Proteome of knee synovial membrane from men with osteoarthritis (rows 1–347 of 6954)

Synovial membrane was taken during total knee replacement surgery from men with knee osteoarthritis. These men were age-matched to a group of postmenopausal women in a study of sex differences in the joint lining. Tissue pieces were flash-frozen, then homogenized, and their proteins were quantified with isobaric tandem mass tags.

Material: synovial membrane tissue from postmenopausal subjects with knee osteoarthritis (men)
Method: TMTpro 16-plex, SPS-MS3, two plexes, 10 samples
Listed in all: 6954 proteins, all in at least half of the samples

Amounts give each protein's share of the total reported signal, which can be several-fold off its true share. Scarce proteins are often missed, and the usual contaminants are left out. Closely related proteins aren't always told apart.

| Symbol | Protein | Abundance (ppm) |
| --- | --- | --- |
| ALB | Albumin | 29000 |
| AHNAK | Neuroblast differentiation-associated protein AHNAK | 24000 |
| COL6A3 | Collagen alpha-3(VI) chain | 17000 |
| PLEC | Plectin | 8600 |
| SPTAN1 | Spectrin alpha chain, non-erythrocytic 1 | 6600 |
| LMNA | Prelamin-A/C | 6600 |
| TF | Serotransferrin | 6600 |
| MYH9 | Myosin-9 | 6400 |
| TNXB | Tenascin-X | 6100 |
| C3 | Complement C3 | 5600 |
| MYH11 | Myosin-11 | 5500 |
| VIM | Vimentin | 5500 |
| VCL | Vinculin | 5200 |
| FLNA | Filamin-A | 5100 |
| LUM | Lumican | 4900 |
| COL6A1 | Collagen alpha-1(VI) chain | 4900 |
| SERPINA1 | Alpha-1-antitrypsin | 4800 |
| APOB | Apolipoprotein B-100 | 4700 |
| SPTBN1 | Spectrin beta chain, non-erythrocytic 1 | 4700 |
| HSPG2 | Basement membrane-specific heparan sulfate proteoglycan core protein | 4600 |
| DCN | Decorin | 4500 |
| FBN1 | Fibrillin-1 | 4400 |
| TLN1 | Talin-1 | 4000 |
| PLIN4 | Perilipin-4 | 3900 |
| DYNC1H1 | Cytoplasmic dynein 1 heavy chain 1 | 3700 |
| APOA1 | Apolipoprotein A-I | 3600 |
| ANXA2 | Annexin A2 | 3400 |
| COL6A2 | Collagen alpha-2(VI) chain | 3200 |
| ANXA6 | Annexin A6 | 3000 |
| ASPN | Asporin | 3000 |
| OGN | Mimecan | 3000 |
| FN1 | Fibronectin | 2900 |
| COL1A1 | Collagen alpha-1(I) chain | 2800 |
| LRP1 | Prolow-density lipoprotein receptor-related protein 1 | 2700 |
| TNC | Tenascin | 2400 |
| UTRN | Utrophin | 2400 |
| LAMB2 | Laminin subunit beta-2 | 2400 |
| HBA1 | Hemoglobin subunit alpha | 2300 |
| HPX | Hemopexin | 2200 |
| PKM | Pyruvate kinase PKM | 2200 |
| COL14A1 | Collagen alpha-1(XIV) chain | 2200 |
| A2M | Alpha-2-macroglobulin | 2200 |
| FLNB | Filamin-B | 2100 |
| FGA | Fibrinogen alpha chain | 2000 |
| CLTC | Clathrin heavy chain 1 | 2000 |
| IQGAP1 | Ras GTPase-activating-like protein IQGAP1 | 1900 |
| ENO1 | Alpha-enolase | 1900 |
| CAVIN1 | Caveolae-associated protein 1 | 1900 |
| GC | Vitamin D-binding protein | 1900 |
| HBB | Hemoglobin subunit beta | 1800 |
| RRBP1 | Ribosome-binding protein 1 | 1800 |
| LAMC1 | Laminin subunit gamma-1 | 1800 |
| GSN | Gelsolin | 1800 |
| EEF1A1 | Elongation factor 1-alpha 1 | 1800 |
| SPTA1 | Spectrin alpha chain, erythrocytic 1 | 1700 |
| FGG | Fibrinogen gamma chain | 1700 |
| F13A1 | Coagulation factor XIII A chain | 1700 |
| TALDO1 | Transaldolase | 1700 |
| CFB | Complement factor B | 1700 |
| BGN | Biglycan | 1700 |
| VWF | von Willebrand factor | 1700 |
| GAPDH | Glyceraldehyde-3-phosphate dehydrogenase | 1700 |
| IGHG1 | Immunoglobulin heavy constant gamma 1 | 1700 |
| PLIN1 | Perilipin-1 | 1700 |
| PRELP | Prolargin | 1700 |
| CFH | Complement factor H | 1700 |
| NUMA1 | Nuclear mitotic apparatus protein 1 | 1600 |
| S100A4 | Protein S100-A4 | 1600 |
| GPD1 | Glycerol-3-phosphate dehydrogenase [NAD(+)], cytoplasmic | 1600 |
| AOC3 | Amine oxidase [copper-containing] 3 | 1600 |
| EEA1 | Early endosome antigen 1 | 1600 |
| MYOF | Myoferlin | 1600 |
| CAV1 | Caveolin-1 | 1600 |
| MSN | Moesin | 1600 |
| KNG1 | Kininogen-1 | 1500 |
| COL1A2 | Collagen alpha-2(I) chain | 1500 |
| HSP90B1 | Endoplasmin | 1500 |
| TLN2 | Talin-2 | 1500 |
| PPIA | Peptidyl-prolyl cis-trans isomerase A | 1500 |
| TAGLN | Transgelin | 1500 |
| PRKDC | DNA-dependent protein kinase catalytic subunit | 1500 |
| PGK1 | Phosphoglycerate kinase 1 | 1400 |
| LAMB1 | Laminin subunit beta-1 | 1400 |
| COL3A1 | Collagen alpha-1(III) chain | 1400 |
| SERPINC1 | Antithrombin-III | 1400 |
| TGFBI | Transforming growth factor-beta-induced protein ig-h3 | 1400 |
| FERMT2 | Fermitin family homolog 2 | 1400 |
| P4HB | Protein disulfide-isomerase | 1400 |
| ATP5F1A | ATP synthase F(1) complex subunit alpha, mitochondrial | 1400 |
| ITGB1 | Integrin beta-1 | 1400 |
| PPL | Periplakin | 1300 |
| SPTB | Spectrin beta chain, erythrocytic | 1300 |
| MACF1 | Microtubule-actin cross-linking factor 1, isoforms 1/2/3/4/5 | 1300 |
| ANXA5 | Annexin A5 | 1300 |
| MYH10 | Myosin-10 | 1300 |
| APOA4 | Apolipoprotein A-IV | 1300 |
| TKT | Transketolase | 1300 |
| PRDX2 | Peroxiredoxin-2 | 1300 |
| KTN1 | Kinectin | 1300 |
| ACTN4 | Alpha-actinin-4 | 1300 |
| SYNE1 | Nesprin-1 | 1300 |
| VCP | Transitional endoplasmic reticulum ATPase | 1200 |
| ANXA1 | Annexin A1 | 1200 |
| PDCD6IP | Programmed cell death 6-interacting protein | 1200 |
| TPR | Nucleoprotein TPR | 1200 |
| HSPA5 | Endoplasmic reticulum chaperone BiP | 1200 |
| IMMT | MICOS complex subunit MIC60 | 1200 |
| UBA1 | Ubiquitin-like modifier-activating enzyme 1 | 1200 |
| PRG4 | Proteoglycan 4 | 1200 |
| IGHM | Immunoglobulin heavy constant mu | 1200 |
| HSPA1B | Heat shock 70 kDa protein 1B | 1200 |
| H4C1 | Histone H4 | 1100 |
| ATP5F1B | ATP synthase F(1) complex subunit beta, mitochondrial | 1100 |
| LDHA | L-lactate dehydrogenase A chain | 1100 |
| CPA3 | Mast cell carboxypeptidase A | 1100 |
| HP | Haptoglobin | 1100 |
| CA1 | Carbonic anhydrase 1 | 1100 |
| ALDOA | Fructose-bisphosphate aldolase A | 1100 |
| MYO1C | Unconventional myosin-Ic | 1100 |
| ACADVL | Very long-chain specific acyl-CoA dehydrogenase, mitochondrial | 1100 |
| PLG | Plasminogen | 1100 |
| IDH1 | Isocitrate dehydrogenase [NADP] cytoplasmic | 1100 |
| HSPA8 | Heat shock cognate 71 kDa protein | 1100 |
| EEF2 | Elongation factor 2 | 1100 |
| ACTN1 | Alpha-actinin-1 | 1000 |
| IGHA1 | Immunoglobulin heavy constant alpha 1 | 1000 |
| RPS27A | Ubiquitin-ribosomal protein eS31 fusion protein | 1000 |
| SAMHD1 | Deoxynucleoside triphosphate triphosphohydrolase SAMHD1 | 1000 |
| IQGAP2 | Ras GTPase-activating-like protein IQGAP2 | 1000 |
| CP | Ceruloplasmin | 1000 |
| NCL | Nucleolin | 1000 |
| AHSG | Alpha-2-HS-glycoprotein | 1000 |
| TAGLN2 | Transgelin-2 | 1000 |
| ITIH4 | Inter-alpha-trypsin inhibitor heavy chain H4 | 1000 |
| EPB41L2 | Band 4.1-like protein 2 | 1000 |
| CAT | Catalase | 1000 |
| FBLN2 | Fibulin-2 | 1000 |
| DST | Dystonin | 990 |
| VPS13C | Intermembrane lipid transfer protein VPS13C | 990 |
| MDH1 | Malate dehydrogenase, cytoplasmic | 990 |
| HADHA | Trifunctional enzyme subunit alpha, mitochondrial | 990 |
| HNRNPU | Heterogeneous nuclear ribonucleoprotein U | 980 |
| LAMA4 | Laminin subunit alpha-4 | 980 |
| FABP4 | Fatty acid-binding protein, adipocyte | 980 |
| FGB | Fibrinogen beta chain | 970 |
| FHL1 | Four and a half LIM domains protein 1 | 970 |
| BCAP31 | B-cell receptor-associated protein 31 | 950 |
| C5 | Complement C5 | 950 |
| FASN | Fatty acid synthase | 940 |
| IGKC | Immunoglobulin kappa constant | 940 |
| HDLBP | Vigilin | 940 |
| NID2 | Nidogen-2 | 940 |
| PRDX1 | Peroxiredoxin-1 | 940 |
| CCT5 | T-complex protein 1 subunit epsilon | 930 |
| UGP2 | UTP--glucose-1-phosphate uridylyltransferase | 930 |
| CAP1 | Adenylyl cyclase-associated protein 1 | 930 |
| PLS3 | Plastin-3 | 930 |
| POSTN | Periostin | 920 |
| MAP4 | Microtubule-associated protein 4 | 910 |
| CD163 | Scavenger receptor cysteine-rich type 1 protein M130 | 910 |
| CCT8 | T-complex protein 1 subunit theta | 910 |
| TNS1 | Tensin-1 | 910 |
| AFM | Afamin | 910 |
| CALD1 | Caldesmon | 900 |
| ACSL1 | Long-chain-fatty-acid--CoA ligase 1 | 890 |
| CORO1A | Coronin-1A | 890 |
| ITIH2 | Inter-alpha-trypsin inhibitor heavy chain H2 | 880 |
| HSPD1 | 60 kDa heat shock protein, mitochondrial | 880 |
| XRCC5 | X-ray repair cross-complementing protein 5 | 880 |
| GPI | Glucose-6-phosphate isomerase | 880 |
| VCAN | Versican core protein | 880 |
| HSPB1 | Heat shock protein beta-1 | 880 |
| COPA | Coatomer subunit alpha | 870 |
| XRCC6 | X-ray repair cross-complementing protein 6 | 860 |
| HADHB | Trifunctional enzyme subunit beta, mitochondrial | 860 |
| DPYSL2 | Dihydropyrimidinase-related protein 2 | 850 |
| PYGL | Glycogen phosphorylase, liver form | 850 |
| MAOA | Amine oxidase [flavin-containing] A | 840 |
| ATP5F1C | ATP synthase F(1) complex subunit gamma, mitochondrial | 840 |
| ASPH | Aspartyl/asparaginyl beta-hydroxylase | 840 |
| LAMA5 | Laminin subunit alpha-5 | 830 |
| GOLGB1 | Golgin subfamily B member 1 | 830 |
| MRC1 | Macrophage mannose receptor 1 | 820 |
| CRYAB | Alpha-crystallin B chain | 820 |
| SELENBP1 | Methanethiol oxidase | 810 |
| CLU | Clusterin | 810 |
| NPEPPS | Puromycin-sensitive aminopeptidase | 810 |
| GCN1 | Stalled ribosome sensor GCN1 | 790 |
| GANAB | Neutral alpha-glucosidase AB | 790 |
| CAVIN3 | Caveolae-associated protein 3 | 790 |
| STIP1 | Stress-induced-phosphoprotein 1 | 790 |
| CKAP4 | Cytoskeleton-associated protein 4 | 790 |
| ARPC2 | Actin-related protein 2/3 complex subunit 2 | 780 |
| AKAP12 | A-kinase anchor protein 12 | 780 |
| YWHAE | 14-3-3 protein epsilon | 780 |
| YWHAZ | 14-3-3 protein zeta/delta | 780 |
| TPPP3 | Tubulin polymerization-promoting protein family member 3 | 780 |
| HP1BP3 | Heterochromatin protein 1-binding protein 3 | 770 |
| HNRNPM | Heterogeneous nuclear ribonucleoprotein M | 770 |
| EPRS1 | Bifunctional glutamate/proline--tRNA ligase | 770 |
| ROCK2 | Rho-associated protein kinase 2 | 770 |
| SERPINF1 | Pigment epithelium-derived factor | 760 |
| LRPPRC | Leucine-rich PPR motif-containing protein, mitochondrial | 760 |
| AHNAK2 | Protein AHNAK2 | 760 |
| VPS35 | Vacuolar protein sorting-associated protein 35 | 760 |
| ITIH1 | Inter-alpha-trypsin inhibitor heavy chain H1 | 750 |
| CTSD | Cathepsin D | 750 |
| SYNE2 | Nesprin-2 | 750 |
| SUCLG2 | Succinate--CoA ligase [GDP-forming] subunit beta, mitochondrial | 740 |
| LMNB2 | Lamin-B2 | 740 |
| PARK7 | Parkinson disease protein 7 | 740 |
| COL12A1 | Collagen alpha-1(XII) chain | 740 |
| SERPINA3 | Alpha-1-antichymotrypsin | 730 |
| C4BPA | C4b-binding protein alpha chain | 730 |
| PDIA3 | Protein disulfide-isomerase A3 | 730 |
| HK1 | Hexokinase-1 | 730 |
| WDR1 | WD repeat-containing protein 1 | 730 |
| TUFM | Elongation factor Tu, mitochondrial | 720 |
| GLG1 | Golgi apparatus protein 1 | 720 |
| TPI1 | Triosephosphate isomerase | 720 |
| MDH2 | Malate dehydrogenase, mitochondrial | 720 |
| ACTA2 | Actin, aortic smooth muscle | 720 |
| ALDH2 | Aldehyde dehydrogenase, mitochondrial | 720 |
| NNT | NAD(P) transhydrogenase, mitochondrial | 710 |
| LGALS1 | Galectin-1 | 710 |
| CAND1 | Cullin-associated NEDD8-dissociated protein 1 | 710 |
| DDB1 | DNA damage-binding protein 1 | 710 |
| PDIA4 | Protein disulfide-isomerase A4 | 700 |
| ANPEP | Aminopeptidase N | 700 |
| PRDX6 | Peroxiredoxin-6 | 700 |
| STAB1 | Stabilin-1 | 690 |
| PSAP | Prosaposin | 690 |
| SND1 | Staphylococcal nuclease domain-containing protein 1 | 690 |
| ITGA1 | Integrin alpha-1 | 690 |
| NPM1 | Nucleophosmin | 690 |
| PGM1 | Phosphoglucomutase-1 | 680 |
| ATP2A2 | Sarcoplasmic/endoplasmic reticulum calcium ATPase 2 | 680 |
| HUWE1 | E3 ubiquitin-protein ligase HUWE1 | 670 |
| PEBP1 | Phosphatidylethanolamine-binding protein 1 | 670 |
| EIF3A | Eukaryotic translation initiation factor 3 subunit A | 670 |
| SMC1A | Structural maintenance of chromosomes protein 1A | 660 |
| SSB | Lupus La protein | 660 |
| PARP1 | Poly [ADP-ribose] polymerase 1 | 660 |
| HBD | Hemoglobin subunit delta | 650 |
| MCAM | Cell surface glycoprotein MUC18 | 650 |
| ACO1 | Cytoplasmic aconitate hydratase | 640 |
| ACO2 | Aconitate hydratase, mitochondrial | 640 |
| FLNC | Filamin-C | 640 |
| MYLK | Myosin light chain kinase, smooth muscle | 640 |
| EHD2 | EH domain-containing protein 2 | 640 |
| RPS3A | Small ribosomal subunit protein eS1 | 630 |
| LDHB | L-lactate dehydrogenase B chain | 630 |
| ALDH9A1 | 4-trimethylaminobutyraldehyde dehydrogenase | 630 |
| LMNB1 | Lamin-B1 | 630 |
| TCP1 | T-complex protein 1 subunit alpha | 630 |
| ABI3BP | Target of Nesh-SH3 | 620 |
| CANX | Calnexin | 620 |
| RPS3 | Small ribosomal subunit protein uS3 | 620 |
| CFL1 | Cofilin-1 | 620 |
| ERAP1 | Endoplasmic reticulum aminopeptidase 1 | 610 |
| APOH | Beta-2-glycoprotein 1 | 610 |
| UACA | Uveal autoantigen with coiled-coil domains and ankyrin repeats | 610 |
| CALR | Calreticulin | 610 |
| RSU1 | Ras suppressor protein 1 | 600 |
| NID1 | Nidogen-1 | 600 |
| PPIB | Peptidyl-prolyl cis-trans isomerase B | 600 |
| SERPINH1 | Serpin H1 | 600 |
| AZGP1 | Zinc-alpha-2-glycoprotein | 600 |
| RPL4 | Large ribosomal subunit protein uL4 | 590 |
| MTHFD1 | C-1-tetrahydrofolate synthase, cytoplasmic | 590 |
| HNRNPC | Heterogeneous nuclear ribonucleoproteins C1/C2 | 590 |
| THBS4 | Thrombospondin-4 | 590 |
| HSP90AA1 | Heat shock protein HSP 90-alpha | 580 |
| ADH1B | All-trans-retinol dehydrogenase [NAD(+)] ADH1B | 580 |
| SERPINB1 | Leukocyte elastase inhibitor | 580 |
| OPA1 | Dynamin-like GTPase OPA1, mitochondrial | 580 |
| PSME1 | Proteasome activator complex subunit 1 | 580 |
| PGAM1 | Phosphoglycerate mutase 1 | 580 |
| ATP5PB | ATP synthase peripheral stalk subunit b, mitochondrial | 580 |
| GPX4 | Phospholipid hydroperoxide glutathione peroxidase GPX4 | 580 |
| S100A6 | Protein S100-A6 | 570 |
| ALDH1A1 | Aldehyde dehydrogenase 1A1 | 570 |
| AARS1 | Alanine--tRNA ligase, cytoplasmic | 570 |
| PSMD1 | 26S proteasome non-ATPase regulatory subunit 1 | 570 |
| KIF5B | Kinesin-1 heavy chain | 570 |
| IFI16 | Gamma-interferon-inducible protein 16 | 570 |
| CYB5R3 | NADH-cytochrome b5 reductase 3 | 560 |
| YWHAG | 14-3-3 protein gamma | 560 |
| DSTN | Destrin | 560 |
| RPL7A | Large ribosomal subunit protein eL8 | 560 |
| ROCK1 | Rho-associated protein kinase 1 | 560 |
| SNX6 | Sorting nexin-6 | 560 |
| ILK | Scaffold protein ILK | 560 |
| RNH1 | Ribonuclease inhibitor | 550 |
| TES | Testin | 550 |
| RAD50 | DNA repair protein RAD50 | 550 |
| SEPTIN7 | Septin-7 | 550 |
| COPB2 | Coatomer subunit beta' | 550 |
| CORO1C | Coronin-1C | 550 |
| RPS25 | Small ribosomal subunit protein eS25 | 550 |
| CD9 | CD9 antigen | 550 |
| ITGAV | Integrin alpha-V | 540 |
| DIAPH1 | Protein diaphanous homolog 1 | 540 |
| HSPA9 | Stress-70 protein, mitochondrial | 540 |
| C9 | Complement component C9 | 540 |
| SUCLA2 | Succinate--CoA ligase [ADP-forming] subunit beta, mitochondrial | 540 |
| MYO1B | Unconventional myosin-Ib | 540 |
| USP9X | Ubiquitin carboxyl-terminal hydrolase 9X | 540 |
| ACAA2 | 3-ketoacyl-CoA thiolase, mitochondrial | 530 |
| SNRNP200 | U5 small nuclear ribonucleoprotein 200 kDa helicase | 530 |
| SF3A1 | Splicing factor 3A subunit 1 | 530 |
| LCP1 | Plastin-2 | 530 |
| IGLC2 | Immunoglobulin lambda constant 2 | 530 |
| RANBP2 | E3 SUMO-protein ligase RanBP2 | 530 |
| TPSB2 | Tryptase beta-2 | 530 |
| NSF | Vesicle-fusing ATPase | 530 |
| DDX1 | ATP-dependent RNA helicase DDX1 | 530 |
| CKAP5 | Cytoskeleton-associated protein 5 | 530 |
| SYNM | Synemin | 530 |
| CS | Citrate synthase, mitochondrial | 530 |
| CLEC3B | Tetranectin | 530 |
| CLIP1 | CAP-Gly domain-containing linker protein 1 | 530 |
| CAPZB | F-actin-capping protein subunit beta | 520 |
| ACLY | ATP-citrate synthase | 520 |
| CAPN1 | Calpain-1 catalytic subunit | 520 |
| RPS12 | Small ribosomal subunit protein eS12 | 520 |
| F2 | Prothrombin | 510 |
| APOD | Apolipoprotein D | 510 |
| LGALS3 | Galectin-3 | 510 |
| SEPTIN2 | Septin-2 | 510 |
| TPM1 | Tropomyosin alpha-1 chain | 500 |
| DLD | Dihydrolipoyl dehydrogenase, mitochondrial | 500 |
| SOD1 | Superoxide dismutase [Cu-Zn] | 500 |
| COL18A1 | Collagen alpha-1(XVIII) chain | 500 |
| UFL1 | E3 UFM1-protein ligase 1 | 500 |
| OGDH | 2-oxoglutarate dehydrogenase complex component E1 | 500 |
| LAP3 | Cytosol aminopeptidase | 500 |
| PA2G4 | Proliferation-associated protein 2G4 | 500 |
| DCTN1 | Dynactin subunit 1 | 500 |
| SPAG9 | C-Jun-amino-terminal kinase-interacting protein 4 | 490 |
| CSRP1 | Cysteine and glycine-rich protein 1 | 490 |
| TUBA1C | Tubulin alpha-1C chain | 490 |
| S100A13 | Protein S100-A13 | 490 |
| ANK1 | Ankyrin-1 | 490 |
| SORBS1 | Sorbin and SH3 domain-containing protein 1 | 490 |
| ORM1 | Alpha-1-acid glycoprotein 1 | 490 |
| ACTR3 | Actin-related protein 3 | 490 |

Values are each protein's share of the total signal, not absolute amounts. Extracellular matrix proteins typical of the synovial sublining rank high, including the three collagen VI chains, tenascin-X, lumican, decorin and fibrillin-1. Albumin, transferrin, apolipoproteins, complement C3 and hemoglobin show that blood and synovial fluid contribute to the tissue extract. Perilipin-4 is also high, which points to adipose tissue in the fatty synovial subintima.